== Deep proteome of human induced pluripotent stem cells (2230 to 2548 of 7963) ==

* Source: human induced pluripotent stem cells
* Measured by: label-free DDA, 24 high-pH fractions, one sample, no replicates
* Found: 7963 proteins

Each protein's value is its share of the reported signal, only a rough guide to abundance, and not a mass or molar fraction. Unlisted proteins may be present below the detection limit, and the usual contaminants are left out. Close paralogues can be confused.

rank,gene,protein name,amount (ppm)
2230,FBXL18,F-box/LRR-repeat protein 18,66
2231,MFN2,Mitofusin-2,66
2232,RBP1,Retinol-binding protein 1,66
2233,TST,Thiosulfate sulfurtransferase,65
2234,EMD,Emerin,65
2235,RPRD1A,Regulation of nuclear pre-mRNA domain-containing protein 1A,65
2236,ASPH,Aspartyl/asparaginyl beta-hydroxylase,65
2237,FAHD2A/FAHD2B,"Oxaloacetate tautomerase FAHD2A, mitochondrial",65
2238,UTP11,Probable U3 small nucleolar RNA-associated protein 11,65
2239,SFSWAP,"Splicing factor, suppressor of white-apricot homolog",65
2240,XPNPEP3,Xaa-Pro aminopeptidase 3,65
2241,COG7,Conserved oligomeric Golgi complex subunit 7,65
2242,PMS1,PMS1 protein homolog 1,65
2243,DBR1,Lariat debranching enzyme,65
2244,SPARC,SPARC,65
2245,HPDL,4-hydroxyphenylpyruvate dioxygenase-like protein,65
2246,CCNK,Cyclin-K,65
2247,SLC26A2,Sulfate transporter,65
2248,CMTR1,Cap-specific mRNA (nucleoside-2'-O-)-methyltransferase 1,65
2249,CDC23,Cell division cycle protein 23 homolog,65
2250,WDR44,WD repeat-containing protein 44,65
2251,FGD4,"FYVE, RhoGEF and PH domain-containing protein 4",65
2252,DDX10,Probable ATP-dependent RNA helicase DDX10,65
2253,DAPK1,Death-associated protein kinase 1,65
2254,LRRC8A,Volume-regulated anion channel subunit LRRC8A,65
2255,LSM3,U6 snRNA-associated Sm-like protein LSm3,65
2256,FAM169A,Soluble lamin-associated protein of 75 kDa,65
2257,PIGS,GPI-anchor transamidase component PIGS,65
2258,MTMR12,Myotubularin-related protein 12,64
2259,NELFA,Negative elongation factor A,64
2260,REXO4,RNA exonuclease 4,64
2261,STXBP3,Syntaxin-binding protein 3,64
2262,SRBD1,S1 RNA-binding domain-containing protein 1,64
2263,KIF14,Kinesin-like protein KIF14,64
2264,NUFIP2,FMR1-interacting protein NUFIP2,64
2265,MPDZ,Multiple PDZ domain protein,64
2266,TTI2,TELO2-interacting protein 2,64
2267,CTDSPL2,CTD small phosphatase-like protein 2,64
2268,B4DLN1,Mitochondrial dicarboxylate carrier,64
2269,DHX8,ATP-dependent RNA helicase DHX8,64
2270,PEX19/DCAF8,Peroxisomal biogenesis factor 19,64
2271,VPS26A,Vacuolar protein sorting-associated protein 26A,64
2272,NELFCD,Negative elongation factor C/D,64
2273,TRIP10,Cdc42-interacting protein 4,64
2274,WDR82,WD repeat-containing protein 82,64
2275,LANCL1,Glutathione S-transferase LANCL1,64
2276,LRRC42,Leucine-rich repeat-containing protein 42,64
2277,CHP1,Calcineurin B homologous protein 1,64
2278,CNNM3,Metal transporter CNNM3,64
2279,OXCT1,"Succinyl-CoA:3-ketoacid coenzyme A transferase 1, mitochondrial",64
2280,WDR6,tRNA (34-2'-O)-methyltransferase regulator WDR6,64
2281,MED15,Mediator of RNA polymerase II transcription subunit 15,63
2282,TATDN1,Deoxyribonuclease TATDN1,63
2283,NDUFAF7,"Protein arginine methyltransferase NDUFAF7, mitochondrial",63
2284,GNL3L,Guanine nucleotide-binding protein-like 3-like protein,63
2285,GPN1,GPN-loop GTPase 1,63
2286,PPP4C,Serine/threonine-protein phosphatase 4 catalytic subunit,63
2287,LAMTOR1,Ragulator complex protein LAMTOR1,63
2288,ZC3H14,Zinc finger CCCH domain-containing protein 14,63
2289,PIR,Pirin,63
2290,EIF4H,Eukaryotic translation initiation factor 4H,63
2291,MAPRE2,Microtubule-associated protein RP/EB family member 2,63
2292,MCM3AP,Germinal-center associated nuclear protein,63
2293,MTPAP,"Poly(A) RNA polymerase, mitochondrial",63
2294,PPIL4,Peptidyl-prolyl cis-trans isomerase-like 4,63
2295,PITHD1,PITH domain-containing protein 1,63
2296,SETDB1,Histone-lysine N-methyltransferase SETDB1,63
2297,TMX3,Protein disulfide-isomerase TMX3,63
2298,CCDC12,Coiled-coil domain-containing protein 12,63
2299,UNC45A,Protein unc-45 homolog A,63
2300,ATM,Serine-protein kinase ATM,63
2301,CCNT1,Cyclin-T1,63
2302,RPP40,Ribonuclease P protein subunit p40,63
2303,APLP2,Amyloid beta precursor like protein 2,63
2304,NIPSNAP2,Protein NipSnap homolog 2,63
2305,RRAS2,Ras-related protein R-Ras2,63
2306,CSTF2T,Cleavage stimulation factor subunit 2 tau variant,63
2307,PLOD3,Multifunctional procollagen lysine hydroxylase and glycosyltransferase LH3,63
2308,CXADR,Coxsackievirus and adenovirus receptor,63
2309,SLC4A2,Anion exchange protein 2,63
2310,VPS18,Vacuolar protein sorting-associated protein 18 homolog,63
2311,INTS6,Integrator complex subunit 6,63
2312,ANAPC4,Anaphase-promoting complex subunit 4,62
2313,MYO1D,Unconventional myosin-Id,62
2314,HERC4,Probable E3 ubiquitin-protein ligase HERC4,62
2315,PCNP,PEST proteolytic signal-containing nuclear protein,62
2316,LRCH3,DISP complex protein LRCH3,62
2317,M6PR,Cation-dependent mannose-6-phosphate receptor,62
2318,MRPS12,Small ribosomal subunit protein uS12m,62
2319,ABCD3,ATP-binding cassette sub-family D member 3,62
2320,PLEKHG3,Pleckstrin homology domain-containing family G member 3,62
2321,ARHGAP17,Rho GTPase-activating protein 17,62
2322,MED1,Mediator of RNA polymerase II transcription subunit 1,62
2323,MRPL40,Large ribosomal subunit protein mL40,62
2324,EARS2,"Nondiscriminating glutamyl-tRNA synthetase EARS2, mitochondrial",62
2325,HNRNPH2,Heterogeneous nuclear ribonucleoprotein H2,62
2326,METTL1,tRNA (guanine-N(7)-)-methyltransferase,62
2327,CZIB,CXXC motif containing zinc binding protein,62
2328,ACSS2,"Acetyl-coenzyme A synthetase, cytoplasmic",62
2329,MIA2,Melanoma inhibitory activity protein 2,62
2330,EXOC2,Exocyst complex component 2,62
2331,MRPL19,Large ribosomal subunit protein bL19m,62
2332,DDX31,ATP-dependent DNA helicase DDX31,62
2333,ALG1,Chitobiosyldiphosphodolichol beta-mannosyltransferase,62
2334,USP34,Ubiquitin carboxyl-terminal hydrolase 34,62
2335,SBDS,Ribosome maturation protein SBDS,61
2336,COPS8,COP9 signalosome complex subunit 8,61
2337,CA14,Carbonic anhydrase 14,61
2338,POLR2D,DNA-directed RNA polymerase II subunit RPB4,61
2339,QSOX2,Sulfhydryl oxidase 2,61
2340,PRPF38A,Pre-mRNA-splicing factor 38A,61
2341,MGAT1,"Alpha-1,3-mannosyl-glycoprotein 2-beta-N-acetylglucosaminyltransferase",61
2342,CYB5R1,NADH-cytochrome b5 reductase 1,61
2343,RPUSD4,"Pseudouridylate synthase RPUSD4, mitochondrial",61
2344,PCYOX1,Prenylcysteine oxidase 1,61
2345,MPHOSPH6,M-phase phosphoprotein 6,61
2346,WDR55,WD repeat-containing protein 55,61
2347,RCL1,RNA 3'-terminal phosphate cyclase-like protein,61
2348,UBE2Q1,Ubiquitin-conjugating enzyme E2 Q1,61
2349,DDX50,ATP-dependent RNA helicase DDX50,61
2350,TNPO2,Transportin-2,61
2351,YTHDC2,3'-5' RNA helicase YTHDC2,61
2352,SF3B6,Splicing factor 3B subunit 6,60
2353,GCLC,Glutamate--cysteine ligase catalytic subunit,60
2354,CDC20,Cell division cycle protein 20 homolog,60
2355,IMP3,U3 small nucleolar ribonucleoprotein protein IMP3,60
2356,POLR1E,DNA-directed RNA polymerase I subunit RPA49,60
2357,PTP4A2,Protein tyrosine phosphatase type IVA 2,60
2358,ZNF195,Zinc finger protein 195,60
2359,TAF4,Transcription initiation factor TFIID subunit 4,60
2360,TUT1,Speckle targeted PIP5K1A-regulated poly(A) polymerase,60
2361,HDAC7,Histone deacetylase 7,60
2362,EXOC3,Exocyst complex component 3,60
2363,TCF20,Transcription factor 20,60
2364,LUC7L3,Luc7-like protein 3,60
2365,TMEM205,Transmembrane protein 205,60
2366,DLG3,Disks large homolog 3,60
2367,NNT,"NAD(P) transhydrogenase, mitochondrial",60
2368,NBAS,NBAS subunit of NRZ tethering complex,59
2369,PREB,Guanine nucleotide-exchange factor SEC12,59
2370,EZH2,Histone-lysine N-methyltransferase EZH2,59
2371,COG6,Conserved oligomeric Golgi complex subunit 6,59
2372,PML,Protein PML,59
2373,PPME1,Protein phosphatase methylesterase 1,59
2374,DPH5,Diphthine methyl ester synthase,59
2375,ACOX1,Peroxisomal acyl-coenzyme A oxidase 1,59
2376,ASPSCR1,Tether containing UBX domain for GLUT4,59
2377,PCF11,Pre-mRNA cleavage complex 2 protein Pcf11,59
2378,FAM162A,Protein FAM162A,59
2379,MRPS35,Small ribosomal subunit protein mS35,59
2380,DDX51,ATP-dependent RNA helicase DDX51,59
2381,LETM1,Mitochondrial proton/calcium exchanger protein,59
2382,PHKA2,"Phosphorylase b kinase regulatory subunit alpha, liver isoform",59
2383,GSN,Gelsolin,59
2384,BOD1L1,Biorientation of chromosomes in cell division protein 1-like 1,59
2385,MYO9B,Unconventional myosin-IXb,59
2386,CAT,Catalase,59
2387,MIOS,GATOR2 complex protein MIOS,59
2388,GAK,Cyclin-G-associated kinase,59
2389,NTMT1,N-terminal Xaa-Pro-Lys N-methyltransferase 1,59
2390,ERLIN2,Erlin-2,59
2391,KAT7,Histone acetyltransferase KAT7,59
2392,STOML2,"Stomatin-like protein 2, mitochondrial",59
2393,THOC1,THO complex subunit 1,59
2394,HDDC2,5'-deoxynucleotidase HDDC2,59
2395,DGLUCY,"D-glutamate cyclase, mitochondrial",58
2396,CDC40,Pre-mRNA-processing factor 17,58
2397,POLD2,DNA polymerase delta subunit 2,58
2398,AATF,Protein AATF,58
2399,TIMMDC1,"Complex I assembly factor TIMMDC1, mitochondrial",58
2400,SUZ12,Polycomb protein SUZ12,58
2401,DOCK1,Dedicator of cytokinesis protein 1,58
2402,CAPG,Macrophage-capping protein,58
2403,PRRC2A,Protein PRRC2A,58
2404,GNPAT,Dihydroxyacetone phosphate acyltransferase,58
2405,SH3GLB1,Endophilin-B1,58
2406,SBNO1,Protein strawberry notch homolog 1,58
2407,PPP6R1,Serine/threonine-protein phosphatase 6 regulatory subunit 1,58
2408,PPIL2,RING-type E3 ubiquitin-protein ligase PPIL2,58
2409,PRKACB,cAMP-dependent protein kinase catalytic subunit beta,58
2410,ZNF687,Zinc finger protein 687,58
2411,BPNT1,"3'(2'),5'-bisphosphate nucleotidase 1",58
2412,DCAF1,DDB1- and CUL4-associated factor 1,58
2413,ARL1,ADP-ribosylation factor-like protein 1,58
2414,NAF1,H/ACA ribonucleoprotein complex non-core subunit NAF1,57
2415,OGFR,Opioid growth factor receptor,57
2416,ERBB2,Receptor tyrosine-protein kinase erbB-2,57
2417,CLASP2,CLIP-associating protein 2,57
2418,HOOK2,Protein Hook homolog 2,57
2419,TIPRL,TIP41-like protein,57
2420,ZNF644,Zinc finger protein 644,57
2421,ZC3H4,Zinc finger CCCH domain-containing protein 4,57
2422,GPKOW,G-patch domain and KOW motifs-containing protein,57
2423,LRRC41,Leucine-rich repeat-containing protein 41,57
2424,CDC16,Cell division cycle protein 16 homolog,57
2425,PFDN2,Prefoldin subunit 2,57
2426,POLR2I,DNA-directed RNA polymerase II subunit RPB9,57
2427,DPF2,Zinc finger protein ubi-d4,57
2428,AGO1,Protein argonaute-1,57
2429,PDK3,"[Pyruvate dehydrogenase (acetyl-transferring)] kinase isozyme 3, mitochondrial",57
2430,RRM2,Ribonucleoside-diphosphate reductase subunit M2,57
2431,MLEC,Malectin,57
2432,ISOC1,Isochorismatase domain-containing protein 1,57
2433,MTA2,Metastasis-associated protein MTA2,57
2434,ARID1B,AT-rich interactive domain-containing protein 1B,57
2435,THOC5,THO complex subunit 5,57
2436,ACTN4,,57
2437,SPECC1L,Cytospin-A,57
2438,INTS13,Integrator complex subunit 13,57
2439,PPIP5K2,Inositol hexakisphosphate and diphosphoinositol-pentakisphosphate kinase 2,57
2440,MRPS18A,Large ribosomal subunit protein mL66,56
2441,SNW1,SNW domain-containing protein 1,56
2442,GSTK1,Glutathione S-transferase kappa 1,56
2443,TRAFD1,TRAF-type zinc finger domain-containing protein 1,56
2444,CCDC25,Coiled-coil domain-containing protein 25,56
2445,RNF40,E3 ubiquitin-protein ligase BRE1B,56
2446,TAF6,Transcription initiation factor TFIID subunit 6,56
2447,ZNF93,Zinc finger protein 93,56
2448,CNOT10,CCR4-NOT transcription complex subunit 10,56
2449,CENPV,Centromere protein V,56
2450,NISCH,Nischarin,56
2451,NUDCD2,NudC domain-containing protein 2,56
2452,GTPBP10,GTP-binding protein 10,56
2453,RBM19,Probable RNA-binding protein 19,56
2454,VPS33B,Vacuolar protein sorting-associated protein 33B,56
2455,NDUFA12,NADH dehydrogenase [ubiquinone] 1 alpha subcomplex subunit 12,56
2456,NOL10,Nucleolar protein 10,56
2457,NBEAL2,Neurobeachin-like protein 2,56
2458,CCZ1B/CCZ1,Vacuolar fusion protein CCZ1 homolog B,56
2459,ARHGEF7,Rho guanine nucleotide exchange factor 7,56
2460,IQGAP3,Ras GTPase-activating-like protein IQGAP3,56
2461,SAFB,Scaffold attachment factor B1,56
2462,MED23,Mediator of RNA polymerase II transcription subunit 23,56
2463,WASHC2A,WASH complex subunit 2A,56
2464,MMGT1,ER membrane protein complex subunit 5,55
2465,SV2A,Synaptic vesicle glycoprotein 2A,55
2466,CTBP1,C-terminal-binding protein 1,55
2467,NDC1,Nucleoporin NDC1,55
2468,PPIH,Peptidyl-prolyl cis-trans isomerase H,55
2469,BRD3,Bromodomain-containing protein 3,55
2470,ZNF629,Zinc finger protein 629,55
2471,ALMS1,Centrosome-associated protein ALMS1,55
2472,POGLUT2,Protein O-glucosyltransferase 2,55
2473,SMARCAD1,SWI/SNF-related matrix-associated actin-dependent regulator of chromatin subfamily A containing DEAD/H box 1,55
2474,AP2M1,AP-2 complex subunit mu,55
2475,PRMT7,Protein arginine N-methyltransferase 7,55
2476,FKBP11,Peptidyl-prolyl cis-trans isomerase FKBP11,55
2477,PREPL,Prolyl endopeptidase-like,55
2478,POLB,DNA polymerase beta,55
2479,AS3MT,Arsenite methyltransferase,55
2480,PDCD6,Programmed cell death protein 6,55
2481,PPOX,Protoporphyrinogen oxidase,55
2482,WDR48,WD repeat-containing protein 48,55
2483,USP48,Ubiquitin carboxyl-terminal hydrolase 48,55
2484,DHPS,Deoxyhypusine synthase,55
2485,RBBP6,E3 ubiquitin-protein ligase RBBP6,55
2486,PI4KA,Phosphatidylinositol 4-kinase alpha,55
2487,EXOC7,Exocyst complex component 7,55
2488,SF3B4,Splicing factor 3B subunit 4,55
2489,SMC5,Structural maintenance of chromosomes protein 5,54
2490,RPL35,Large ribosomal subunit protein uL29,54
2491,AGK,"Acylglycerol kinase, mitochondrial",54
2492,CIT,Citron Rho-interacting kinase,54
2493,MB21D2,Nucleotidyltransferase MB21D2,54
2494,ZNF850,Zinc finger protein 850,54
2495,MRPL58,Large ribosomal subunit protein mL62,54
2496,NDUFAF4,NADH dehydrogenase [ubiquinone] 1 alpha subcomplex assembly factor 4,54
2497,MRPS25,Small ribosomal subunit protein mS25,54
2498,THOC3,THO complex subunit 3,54
2499,CDK4,Cyclin-dependent kinase 4,54
2500,CCNB1,G2/mitotic-specific cyclin-B1,54
2501,OXA1L,Mitochondrial inner membrane protein OXA1L,54
2502,THUMPD3,tRNA (guanine(6)-N(2))-methyltransferase THUMP3,54
2503,PPIL3,Peptidyl-prolyl cis-trans isomerase-like 3,54
2504,POMK,Protein O-mannose kinase,54
2505,VPS11,Vacuolar protein sorting-associated protein 11 homolog,54
2506,CNN2,Calponin-2,54
2507,TBC1D17,TBC1 domain family member 17,54
2508,PFN2,Profilin-2,54
2509,ADISSP,Adipose-secreted signaling protein,54
2510,ERMP1,Endoplasmic reticulum metallopeptidase 1,54
2511,ANKHD1,Ankyrin repeat and KH domain-containing protein 1,54
2512,DDX49,Probable ATP-dependent RNA helicase DDX49,54
2513,VDAC3,Non-selective voltage-gated ion channel VDAC3,54
2514,QPCTL,Glutaminyl-peptide cyclotransferase-like protein,54
2515,PALD1,Paladin,54
2516,SETD3,Actin-histidine N-methyltransferase,54
2517,RRP1,Ribosomal RNA processing protein 1 homolog A,54
2518,VAT1L,Synaptic vesicle membrane protein VAT-1 homolog-like,53
2519,MRPL24,Large ribosomal subunit protein uL24m,53
2520,RAB9A,Ras-related protein Rab-9A,53
2521,MRPL47,Large ribosomal subunit protein uL29m,53
2522,ADAM17,Disintegrin and metalloproteinase domain-containing protein 17,53
2523,PRODH,"Proline dehydrogenase 1, mitochondrial",53
2524,EEF1E1,Eukaryotic translation elongation factor 1 epsilon-1,53
2525,PSMD4,26S proteasome non-ATPase regulatory subunit 4,53
2526,SLC2A3/SLC2A14,"Solute carrier family 2, facilitated glucose transporter member 3",53
2527,RNMT,mRNA cap guanine-N(7) methyltransferase,53
2528,EFHD2,EF-hand domain-containing protein D2,53
2529,SORT1,Sortilin,53
2530,MFAP1,Microfibrillar-associated protein 1,53
2531,RPL36,Large ribosomal subunit protein eL36,53
2532,CHID1,Chitinase domain-containing protein 1,53
2533,TACO1,Translational activator of cytochrome c oxidase 1,53
2534,CRNKL1,Crooked neck-like protein 1,53
2535,IMP4,U3 small nucleolar ribonucleoprotein protein IMP4,53
2536,TBL2,Transducin beta-like protein 2,53
2537,NAP1L4,Nucleosome assembly protein 1-like 4,53
2538,TRMT6,tRNA (adenine(58)-N(1))-methyltransferase non-catalytic subunit TRM6,53
2539,ATP6V1G1,V-type proton ATPase subunit G 1,53
2540,DYNC2H1,Cytoplasmic dynein 2 heavy chain 1,53
2541,OSBPL1A,Oxysterol-binding protein-related protein 1,53
2542,USP22,Ubiquitin carboxyl-terminal hydrolase 22,53
2543,NME3,Nucleoside diphosphate kinase 3,53
2544,SH3GL1,Endophilin-A2,53
2545,PCYT1A,Choline-phosphate cytidylyltransferase A,53
2546,MRPS14,Small ribosomal subunit protein uS14m,52
2547,EWSR1,RNA-binding protein EWS,52
2548,RABGAP1,Rab GTPase-activating protein 1,52